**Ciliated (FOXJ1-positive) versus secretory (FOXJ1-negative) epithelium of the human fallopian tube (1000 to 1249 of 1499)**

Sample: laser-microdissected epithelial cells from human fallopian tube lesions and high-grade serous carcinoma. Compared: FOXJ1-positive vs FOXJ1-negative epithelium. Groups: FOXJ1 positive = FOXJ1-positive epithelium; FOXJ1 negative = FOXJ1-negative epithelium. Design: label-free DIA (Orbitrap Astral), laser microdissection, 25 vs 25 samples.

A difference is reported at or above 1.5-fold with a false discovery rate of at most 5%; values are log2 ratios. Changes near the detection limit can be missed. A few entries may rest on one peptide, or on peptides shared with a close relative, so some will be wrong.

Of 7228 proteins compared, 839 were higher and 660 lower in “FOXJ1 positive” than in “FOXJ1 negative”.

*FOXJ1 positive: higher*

| gene | accession | name | log2 ratio | replicates agreeing |
| --- | --- | --- | --- | --- |
| CBX7 | O95931 | Chromobox protein homolog 7 | +0.9 | 25/25 |
| GAS8 | O95995 | Dynein regulatory complex subunit 4 | +0.9 | 24/25 |
| CCDC65 | Q8IXS2 | Dynein regulatory complex subunit 2 | +0.9 | 25/25 |
| CEP170B | Q9Y4F5 | Centrosomal protein of 170 kDa protein B | +0.9 | 25/25 |
| LRBA | P50851 | Lipopolysaccharide-responsive and beige-like anchor protein | +0.9 | 25/25 |
| FBXO6 | Q9NRD1 | F-box only protein 6 | +0.9 | 25/25 |
| PSPH | P78330 | Phosphoserine phosphatase | +0.8 | 25/25 |
| ARMC9 | Q7Z3E5 | LisH domain-containing protein ARMC9 | +0.8 | 24/25 |
| SLC23A1 | Q9UHI7 | Solute carrier family 23 member 1 | +0.8 | 21/23 |
| TRA2A | Q13595 | Transformer-2 protein homolog alpha | +0.8 | 25/25 |
| ZNF446 | Q9NWS9 | Zinc finger protein 446 | +0.8 | 23/23 |
| CSTPP1 | Q9H6J7 | Centriolar satellite-associated tubulin polyglutamylase complex regulator 1 | +0.8 | 23/24 |
| ECI2 | O75521 | Enoyl-CoA delta isomerase 2 | +0.8 | 25/25 |
| CFAP97 | Q9P2B7 | Cilia- and flagella-associated protein 97 | +0.8 | 22/24 |
| NEK1 | Q96PY6 | Serine/threonine-protein kinase Nek1 | +0.8 | 25/25 |
| EFCAB6 | Q5THR3 | EF-hand calcium-binding domain-containing protein 6 | +0.8 | 20/21 |
| WARS2 | Q9UGM6 | Tryptophan--tRNA ligase, mitochondrial | +0.8 | 25/25 |
| RITA1 | Q96K30 | RBPJ-interacting and tubulin-associated protein 1 | +0.8 | 20/23 |
| METTL15 | A6NJ78 | 12S rRNA N(4)-cytidine methyltransferase METTL15 | +0.8 | 13/13 |
| FARS2 | O95363 | Phenylalanine--tRNA ligase, mitochondrial | +0.8 | 25/25 |
| GNS | P15586 | N-acetylglucosamine-6-sulfatase | +0.8 | 25/25 |
| PLCH1 | Q4KWH8 | 1-phosphatidylinositol 4,5-bisphosphate phosphodiesterase eta-1 | +0.8 | 25/25 |
| SPICE1 | Q8N0Z3 | Spindle and centriole-associated protein 1 | +0.8 | 25/25 |
| DGUOK | Q16854 | Deoxyguanosine kinase, mitochondrial | +0.8 | 24/25 |
| SUGP2 | Q8IX01 | SURP and G-patch domain-containing protein 2 | +0.8 | 25/25 |
| POC1A | Q8NBT0 | POC1 centriolar protein homolog A | +0.8 | 23/24 |
| MPC2 | O95563 | Mitochondrial pyruvate carrier 2 | +0.8 | 18/23 |
| MICU1 | Q9BPX6 | Calcium uptake protein 1, mitochondrial | +0.8 | 23/24 |
| CCDC157 | Q569K6 | Coiled-coil domain-containing protein 157 | +0.8 | 22/25 |
| CKM | P06732 | Creatine kinase M-type | +0.8 | 20/22 |
| HSP90AA1 | P07900 | Heat shock protein HSP 90-alpha | +0.8 | 25/25 |
| CDS1 | Q92903 | Phosphatidate cytidylyltransferase 1 | +0.8 | 25/25 |
| CEP19 | Q96LK0 | Centrosomal protein of 19 kDa | +0.8 | 23/24 |
| ADGB | Q8N7X0 | Androglobin | +0.8 | 24/24 |
| TAX1BP1 | Q86VP1 | Tax1-binding protein 1 | +0.8 | 23/25 |
| STK36 | Q9NRP7 | Serine/threonine-protein kinase 36 | +0.8 | 24/25 |
| ALDH5A1 | P51649 | Succinate-semialdehyde dehydrogenase, mitochondrial | +0.8 | 25/25 |
| RBM38 | Q9H0Z9 | RNA-binding protein 38 | +0.8 | 25/25 |
| ANKZF1 | Q9H8Y5 | tRNA endonuclease ANKZF1 | +0.8 | 25/25 |
| AHSA1 | O95433 | Activator of 90 kDa heat shock protein ATPase homolog 1 | +0.8 | 25/25 |
| UNC119B | A6NIH7 | Protein unc-119 homolog B | +0.8 | 25/25 |
| CFAP107 | Q8N1D5 | Cilia- and flagella-associated protein 107 | +0.8 | 17/21 |
| ANKRD44 | Q8N8A2 | Serine/threonine-protein phosphatase 6 regulatory ankyrin repeat subunit B | +0.8 | 25/25 |
| ZNF385A | Q96PM9 | Zinc finger protein 385A | +0.8 | 25/25 |
| SUGT1 | Q9Y2Z0 | Protein SGT1 homolog | +0.8 | 25/25 |
| POC5 | Q8NA72 | Centrosomal protein POC5 | +0.8 | 23/25 |
| CHCHD5 | Q9BSY4 | Coiled-coil-helix-coiled-coil-helix domain-containing protein 5 | +0.8 | 22/24 |
| POLD3 | Q15054 | DNA polymerase delta subunit 3 | +0.8 | 25/25 |
| DNAAF10 | Q96MX6 | Dynein axonemal assembly factor 10 | +0.8 | 25/25 |
| MTSS2 | Q765P7 | Protein MTSS 2 | +0.8 | 25/25 |
| DLAT | P10515 | Dihydrolipoyllysine-residue acetyltransferase component of pyruvate dehydrogenase complex, mitochondrial | +0.8 | 25/25 |
| CELF1 | Q92879 | CUGBP Elav-like family member 1 | +0.8 | 25/25 |
| PGS1 | Q32NB8 | CDP-diacylglycerol--glycerol-3-phosphate 3-phosphatidyltransferase, mitochondrial | +0.8 | 24/25 |
| KIFAP3 | Q92845 | Kinesin-associated protein 3 | +0.8 | 25/25 |
| NUDT5 | Q9UKK9 | ADP-sugar pyrophosphatase | +0.8 | 25/25 |
| KIF9 | Q9HAQ2 | Kinesin-like protein KIF9 | +0.8 | 21/22 |
| NAGA | P17050 | Alpha-N-acetylgalactosaminidase | +0.8 | 24/25 |
| PIR | O00625 | Pirin | +0.8 | 25/25 |
| UBXN11 | Q5T124 | UBX domain-containing protein 11 | +0.8 | 24/25 |
| HSP90AA2P | Q14568 | Heat shock protein HSP 90-alpha A2 | +0.8 | 20/20 |
| MICU2 | Q8IYU8 | Calcium uptake protein 2, mitochondrial | +0.8 | 23/25 |
| PIN1 | Q13526 | Peptidyl-prolyl cis-trans isomerase NIMA-interacting 1 | +0.8 | 24/24 |
| CLGN | O14967 | Calmegin | +0.8 | 25/25 |
| AFG1L | Q8WV93 | AFG1-like ATPase | +0.8 | 24/25 |
| EFHB | Q8N7U6 | EF-hand domain-containing family member B | +0.8 | 20/21 |
| KLC2 | Q9H0B6 | Kinesin light chain 2 | +0.8 | 25/25 |
| TM9SF1 | O15321 | Transmembrane 9 superfamily member 1 | +0.8 | 25/25 |
| NEMP1 | O14524 | Nuclear envelope integral membrane protein 1 | +0.8 | 24/25 |
| ERCC4 | Q92889 | DNA repair endonuclease XPF | +0.8 | 25/25 |
| C4orf33 | Q8N1A6 | UPF0462 protein C4orf33 | +0.8 | 21/25 |
| ADARB1 | P78563 | Double-stranded RNA-specific editase 1 | +0.8 | 25/25 |
| ABCB10 | Q9NRK6 | ATP-binding cassette sub-family B member 10, mitochondrial | +0.8 | 25/25 |
| RAB36 | O95755 | Ras-related protein Rab-36 | +0.8 | 24/24 |
| HSP90AB4P | Q58FF6 | Putative heat shock protein HSP 90-beta 4 | +0.8 | 23/25 |
| MAP9 | Q49MG5 | Microtubule-associated protein 9 | +0.8 | 24/24 |
| KIF3B | O15066 | Kinesin-like protein KIF3B | +0.8 | 24/25 |
| RBM4B | Q9BQ04 | RNA-binding protein 4B | +0.8 | 23/24 |
| DCDC2B | A2VCK2 | Doublecortin domain-containing protein 2B | +0.8 | 22/24 |
| POC1B | Q8TC44 | POC1 centriolar protein homolog B | +0.8 | 22/25 |
| CFDP1 | Q9UEE9 | Craniofacial development protein 1 | +0.8 | 25/25 |
| DTX3 | Q8N9I9 | Probable E3 ubiquitin-protein ligase DTX3 | +0.8 | 23/23 |
| FAM161B | Q96MY7 | Protein FAM161B | +0.8 | 22/23 |
| ATAT1 | Q5SQI0 | Alpha-tubulin N-acetyltransferase 1 | +0.8 | 23/24 |
| AK9 | Q5TCS8 | Adenylate kinase 9 | +0.8 | 20/23 |
| KLHL13 | Q9P2N7 | Kelch-like protein 13 | +0.8 | 24/24 |
| SURF1 | Q15526 | Surfeit locus protein 1 | +0.8 | 25/25 |
| VDAC3 | Q9Y277 | Non-selective voltage-gated ion channel VDAC3 | +0.8 | 25/25 |
| IDH2 | P48735 | Isocitrate dehydrogenase [NADP], mitochondrial | +0.8 | 24/25 |
| CTDP1 | Q9Y5B0 | RNA polymerase II subunit A C-terminal domain phosphatase | +0.8 | 25/25 |
| PXDN | Q92626 | Peroxidasin homolog | +0.8 | 12/14 |
| CMPK2 | Q5EBM0 | UMP-CMP kinase 2, mitochondrial | +0.8 | 23/25 |
| PUDP | Q08623 | Pseudouridine-5'-phosphatase | +0.8 | 24/25 |
| CDK20 | Q8IZL9 | Cyclin-dependent kinase 20 | +0.8 | 22/24 |
| NMES1 | Q9C002 | Normal mucosa of esophagus-specific gene 1 protein | +0.8 | 18/23 |
| USP11 | P51784 | Ubiquitin carboxyl-terminal hydrolase 11 | +0.8 | 25/25 |
| ACOT8 | O14734 | Acyl-coenzyme A thioesterase 8 | +0.8 | 23/25 |
| RADX | Q6NSI4 | RPA-related protein RADX | +0.8 | 21/23 |
| NUDT14 | O95848 | Uridine diphosphate glucose pyrophosphatase NUDT14 | +0.8 | 20/25 |
| CES4A | Q5XG92 | Carboxylesterase 4A | +0.8 | 21/21 |
| NICN1 | Q9BSH3 | Nicolin-1 | +0.8 | 21/22 |
| RAB4A | P20338 | Ras-related protein Rab-4A | +0.8 | 25/25 |
| TTC21A | Q8NDW8 | Tetratricopeptide repeat protein 21A | +0.8 | 25/25 |
| DNAAF4 | Q8WXU2 | Dynein axonemal assembly factor 4 | +0.8 | 22/24 |
| TUBA1A | Q71U36 | Tubulin alpha-1A chain | +0.8 | 25/25 |
| DUSP22 | Q9NRW4 | Dual specificity protein phosphatase 22 | +0.8 | 20/22 |
| TASP1 | Q9H6P5 | Threonine aspartase 1 | +0.8 | 23/25 |
| RPGR | Q92834 | X-linked retinitis pigmentosa GTPase regulator | +0.8 | 24/24 |
| SYBU | Q9NX95 | Syntabulin | +0.8 | 15/19 |
| OFD1 | O75665 | Centriole and centriolar satellite protein OFD1 | +0.8 | 25/25 |
| HIF1AN | Q9NWT6 | Hypoxia-inducible factor 1-alpha inhibitor | +0.7 | 25/25 |
| DNAH1 | Q9P2D7 | Dynein axonemal heavy chain 1 | +0.7 | 22/23 |
| S100A6 | P06703 | Protein S100-A6 | +0.7 | 22/25 |
| NCALD | P61601 | Neurocalcin-delta | +0.7 | 25/25 |
| EFCAB2 | Q5VUJ9 | Dynein regulatory complex protein 8 | +0.7 | 20/24 |
| EIF4G3 | O43432 | Eukaryotic translation initiation factor 4 gamma 3 | +0.7 | 25/25 |
| NME6 | O75414 | Nucleoside diphosphate kinase 6 | +0.7 | 25/25 |
| TOMM34 | Q15785 | Mitochondrial import receptor subunit TOM34 | +0.7 | 25/25 |
| STRBP | Q96SI9 | Spermatid perinuclear RNA-binding protein | +0.7 | 25/25 |
| SMYD2 | Q9NRG4 | N-lysine methyltransferase SMYD2 | +0.7 | 23/23 |
| GFOD2 | Q3B7J2 | Glucose-fructose oxidoreductase domain-containing protein 2 | +0.7 | 24/25 |
| FAM98C | Q17RN3 | Protein FAM98C | +0.7 | 24/25 |
| MISP | Q8IVT2 | Mitotic interactor and substrate of PLK1 | +0.7 | 21/25 |
| CNST | Q6PJW8 | Consortin | +0.7 | 18/20 |
| DDX5 | P17844 | Probable ATP-dependent RNA helicase DDX5 | +0.7 | 25/25 |
| HSPBP1 | Q9NZL4 | Hsp70-binding protein 1 | +0.7 | 25/25 |

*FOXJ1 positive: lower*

| symbol | accession | description | log2 ratio | replicates agreeing |
| --- | --- | --- | --- | --- |
| PAICS | P22234 | Bifunctional phosphoribosylaminoimidazole carboxylase/phosphoribosylaminoimidazole succinocarboxamide synthetase | -0.7 | 23/25 |
| GPD2 | P43304 | Glycerol-3-phosphate dehydrogenase, mitochondrial | -0.7 | 24/25 |
| PGRMC2 | O15173 | Membrane-associated progesterone receptor component 2 | -0.7 | 25/25 |
| LRMDA | Q9H2I8 | Leucine-rich melanocyte differentiation-associated protein | -0.7 | 8/8 |
| SDAD1 | Q9NVU7 | Protein SDA1 homolog | -0.7 | 20/22 |
| PHF23 | Q9BUL5 | PHD finger protein 23 | -0.7 | 24/24 |
| SET | Q01105 | Protein SET | -0.7 | 25/25 |
| CLU | P10909 | Clusterin | -0.7 | 23/25 |
| CFL1 | P23528 | Cofilin-1 | -0.7 | 25/25 |
| ADIRF | Q15847 | Adipogenesis regulatory factor | -0.7 | 15/17 |
| MYOF | Q9NZM1 | Myoferlin | -0.7 | 22/25 |
| SCRIB | Q14160 | Protein scribble homolog | -0.7 | 25/25 |
| AFAP1L2 | Q8N4X5 | Actin filament-associated protein 1-like 2 | -0.7 | 19/22 |
| NOL6 | Q9H6R4 | Nucleolar protein 6 | -0.7 | 24/25 |
| DDX47 | Q9H0S4 | Probable ATP-dependent RNA helicase DDX47 | -0.7 | 24/25 |
| PRKAR1A | P10644 | cAMP-dependent protein kinase type I-alpha regulatory subunit | -0.7 | 24/25 |
| RPS20 | P60866 | Small ribosomal subunit protein uS10 | -0.7 | 24/25 |
| AAK1 | Q2M2I8 | AP2-associated protein kinase 1 | -0.7 | 25/25 |
| RNF213 | Q63HN8 | E3 ubiquitin-protein ligase RNF213 | -0.7 | 24/25 |
| ANXA6 | P08133 | Annexin A6 | -0.7 | 25/25 |
| AIP | O00170 | AH receptor-interacting protein | -0.7 | 25/25 |
| QPCTL | Q9NXS2 | Glutaminyl-peptide cyclotransferase-like protein | -0.7 | 19/21 |
| HDAC7 | Q8WUI4 | Histone deacetylase 7 | -0.7 | 22/24 |
| VPS4A | Q9UN37 | Vacuolar protein sorting-associated protein 4A | -0.7 | 25/25 |
| H1-1 | Q02539 | Histone H1.1 | -0.7 | 21/25 |
| CRELD1 | Q96HD1 | Protein disulfide isomerase CRELD1 | -0.7 | 23/24 |
| PELP1 | Q8IZL8 | Proline-, glutamic acid- and leucine-rich protein 1 | -0.7 | 25/25 |
| LAMA3 | Q16787 | Laminin subunit alpha-3 | -0.7 | 21/25 |
| MYL9 | P24844 | Myosin regulatory light polypeptide 9 | -0.7 | 25/25 |
| DNTTIP2 | Q5QJE6 | Deoxynucleotidyltransferase terminal-interacting protein 2 | -0.7 | 24/24 |
| UBP1 | Q9NZI7 | Upstream-binding protein 1 | -0.7 | 12/16 |
| CA2 | P00918 | Carbonic anhydrase 2 | -0.7 | 22/25 |
| EBP | Q15125 | 3-beta-hydroxysteroid-Delta(8),Delta(7)-isomerase | -0.7 | 25/25 |
| TRIM28 | Q13263 | Transcription intermediary factor 1-beta | -0.7 | 24/25 |
| ARHGEF1 | Q92888 | Rho guanine nucleotide exchange factor 1 | -0.7 | 25/25 |
| MACROH2A2 | Q9P0M6 | Core histone macro-H2A.2 | -0.6 | 25/25 |
| MBOAT1 | Q6ZNC8 | Membrane-bound glycerophospholipid O-acyltransferase 1 | -0.6 | 12/13 |
| TAP2 | Q03519 | Antigen peptide transporter 2 | -0.6 | 19/25 |
| SGSH | P51688 | N-sulphoglucosamine sulphohydrolase | -0.6 | 19/25 |
| DUSP23 | Q9BVJ7 | Dual specificity protein phosphatase 23 | -0.6 | 24/25 |
| NOL11 | Q9H8H0 | Nucleolar protein 11 | -0.6 | 24/24 |
| AKT1S1 | Q96B36 | Proline-rich AKT1 substrate 1 | -0.6 | 22/23 |
| RCC1 | P18754 | Regulator of chromosome condensation | -0.6 | 25/25 |
| RBM34 | P42696 | RNA-binding protein 34 | -0.6 | 23/24 |
| KIDINS220 | Q9ULH0 | Kinase D-interacting substrate of 220 kDa | -0.6 | 22/23 |
| TTC19 | Q6DKK2 | Tetratricopeptide repeat protein 19, mitochondrial | -0.6 | 22/24 |
| VAMP2 | P63027 | Vesicle-associated membrane protein 2 | -0.6 | 24/25 |
| UBE2I | P63279 | SUMO-conjugating enzyme UBC9 | -0.6 | 25/25 |
| SPECC1 | Q5M775 | Cytospin-B | -0.6 | 6/6 |
| UTP20 | O75691 | Small subunit processome component 20 homolog | -0.6 | 25/25 |
| TMED3 | Q9Y3Q3 | Transmembrane emp24 domain-containing protein 3 | -0.6 | 7/10 |
| PPIB | P23284 | Peptidyl-prolyl cis-trans isomerase B | -0.6 | 24/25 |
| SEC61B | P60468 | Protein transport protein Sec61 subunit beta | -0.6 | 25/25 |
| DEF6 | Q9H4E7 | Differentially expressed in FDCP 6 homolog | -0.6 | 11/12 |
| ZNF512 | Q96ME7 | Zinc finger protein 512 | -0.6 | 25/25 |
| PLPP6 | Q8IY26 | Polyisoprenoid diphosphate/phosphate phosphohydrolase PLPP6 | -0.6 | 11/14 |
| WDR74 | Q6RFH5 | WD repeat-containing protein 74 | -0.6 | 20/22 |
| TXNDC17 | Q9BRA2 | Thioredoxin domain-containing protein 17 | -0.6 | 23/25 |
| STAB1 | Q9NY15 | Stabilin-1 | -0.6 | 6/6 |
| CALU | O43852 | Calumenin | -0.6 | 24/25 |
| SH3GL1 | Q99961 | Endophilin-A2 | -0.6 | 24/25 |
| NOP16 | Q9Y3C1 | Nucleolar protein 16 | -0.6 | 21/22 |
| NIPSNAP1 | Q9BPW8 | Protein NipSnap homolog 1 | -0.6 | 24/25 |
| SAP30L | Q9HAJ7 | Histone deacetylase complex subunit SAP30L | -0.6 | 18/20 |
| ITPR3 | Q14573 | Inositol 1,4,5-trisphosphate-gated calcium channel ITPR3 | -0.6 | 25/25 |
| CPPED1 | Q9BRF8 | Serine/threonine-protein phosphatase CPPED1 | -0.6 | 25/25 |
| MAGED4 | Q96JG8 | Melanoma-associated antigen D4 | -0.6 | 11/12 |
| MYL1 | P05976 | Myosin light chain 1/3, skeletal muscle isoform | -0.6 | 24/25 |
| ENTPD1 | P49961 | Ectonucleoside triphosphate diphosphohydrolase 1 | -0.6 | 10/10 |
| CCDC86 | Q9H6F5 | Coiled-coil domain-containing protein 86 | -0.6 | 23/25 |
| TBXAS1 | P24557 | Thromboxane-A synthase | -0.6 | 15/17 |
| CYBA | P13498 | Cytochrome b-245 light chain | -0.6 | 10/11 |
| ALDH7A1 | P49419 | Alpha-aminoadipic semialdehyde dehydrogenase | -0.6 | 23/25 |
| MYDGF | Q969H8 | Myeloid-derived growth factor | -0.6 | 24/25 |
| BARGIN | Q6ZT62 | Bargin | -0.6 | 16/18 |
| RPS10 | P46783 | Small ribosomal subunit protein eS10 | -0.6 | 25/25 |
| RCN1 | Q15293 | Reticulocalbin-1 | -0.6 | 25/25 |
| NIFK | Q9BYG3 | MKI67 FHA domain-interacting nucleolar phosphoprotein | -0.6 | 22/24 |
| HOMEZ | Q8IX15 | Homeobox and leucine zipper protein Homez | -0.6 | 21/21 |
| GYS1 | P13807 | Glycogen [starch] synthase, muscle | -0.6 | 25/25 |
| SAR1A | Q9NR31 | Small COPII coat GTPase SAR1A | -0.6 | 25/25 |
| TRIM38 | O00635 | E3 ubiquitin-protein ligase TRIM38 | -0.6 | 13/15 |
| DENND4B | O75064 | DENN domain-containing protein 4B | -0.6 | 9/9 |
| AP3M1 | Q9Y2T2 | AP-3 complex subunit mu-1 | -0.6 | 24/25 |
| DSN1 | Q9H410 | Kinetochore-associated protein DSN1 homolog | -0.6 | 21/22 |
| CXXC5 | Q7LFL8 | CXXC-type zinc finger protein 5 | -0.6 | 20/20 |
| ZNF579 | Q8NAF0 | Zinc finger protein 579 | -0.6 | 24/24 |
| SYNJ2 | O15056 | Synaptojanin-2 | -0.6 | 22/23 |
| SIAE | Q9HAT2 | Sialate O-acetylesterase | -0.6 | 23/25 |
| ITGB4 | P16144 | Integrin beta-4 | -0.6 | 25/25 |
| SRFBP1 | Q8NEF9 | Serum response factor-binding protein 1 | -0.6 | 20/21 |
| RPL35 | P42766 | Large ribosomal subunit protein uL29 | -0.6 | 25/25 |
| TOR1A | O14656 | Torsin-1A | -0.6 | 25/25 |
| NFIB | O00712 | Nuclear factor 1 B-type | -0.6 | 24/25 |
| DHRS7 | Q9Y394 | Dehydrogenase/reductase SDR family member 7 | -0.6 | 23/24 |
| TFCP2 | Q12800 | Alpha-globin transcription factor CP2 | -0.6 | 22/24 |
| PUM3 | Q15397 | Pumilio homolog 3 | -0.6 | 24/25 |
| RPL15 | P61313 | Large ribosomal subunit protein eL15 | -0.6 | 25/25 |
| SNX15 | Q9NRS6 | Sorting nexin-15 | -0.6 | 12/14 |
| HNRNPH1 | P31943 | Heterogeneous nuclear ribonucleoprotein H | -0.6 | 24/25 |
| LMNB2 | Q03252 | Lamin-B2 | -0.6 | 25/25 |
| ZMYM4 | Q5VZL5 | Zinc finger MYM-type protein 4 | -0.6 | 24/25 |
| SFXN2 | Q96NB2 | Sideroflexin-2 | -0.6 | 24/25 |
| RPL18 | Q07020 | Large ribosomal subunit protein eL18 | -0.6 | 25/25 |
| MIDEAS | Q6PJG2 | Mitotic deacetylase-associated SANT domain protein | -0.6 | 22/22 |
| SND1 | Q7KZF4 | Staphylococcal nuclease domain-containing protein 1 | -0.6 | 25/25 |
| PLCG1 | P19174 | 1-phosphatidylinositol 4,5-bisphosphate phosphodiesterase gamma-1 | -0.6 | 13/15 |
| DERA | Q9Y315 | Deoxyribose-phosphate aldolase | -0.6 | 24/25 |
| FRMD8 | Q9BZ67 | FERM domain-containing protein 8 | -0.6 | 24/24 |
| RPL32 | P62910 | Large ribosomal subunit protein eL32 | -0.6 | 25/25 |
| RPL27A | P46776 | Large ribosomal subunit protein uL15 | -0.6 | 25/25 |
| PREB | Q9HCU5 | Guanine nucleotide-exchange factor SEC12 | -0.6 | 24/25 |
| MTR | Q99707 | Methionine synthase | -0.6 | 21/23 |
| UTP3 | Q9NQZ2 | Something about silencing protein 10 | -0.6 | 21/23 |
| PIP4K2A | P48426 | Phosphatidylinositol 5-phosphate 4-kinase type-2 alpha | -0.6 | 24/25 |
| URB1 | O60287 | Nucleolar pre-ribosomal-associated protein 1 | -0.6 | 24/25 |
| INPP5D | Q92835 | Phosphatidylinositol 3,4,5-trisphosphate 5-phosphatase 1 | -0.6 | 8/10 |
| TAOK3 | Q9H2K8 | Serine/threonine-protein kinase TAO3 | -0.6 | 24/25 |
| IDUA | P35475 | Alpha-L-iduronidase | -0.6 | 24/25 |
| CXADR | P78310 | Coxsackievirus and adenovirus receptor | -0.6 | 25/25 |
| NOC4L | Q9BVI4 | Nucleolar complex protein 4 homolog | -0.6 | 24/25 |
| PRDX2 | P32119 | Peroxiredoxin-2 | -0.6 | 24/25 |
| GSTM3 | P21266 | Glutathione S-transferase Mu 3 | -0.6 | 18/23 |
| OPLAH | O14841 | 5-oxoprolinase | -0.6 | 20/23 |
| PPP1R13L | Q8WUF5 | RelA-associated inhibitor | -0.6 | 22/24 |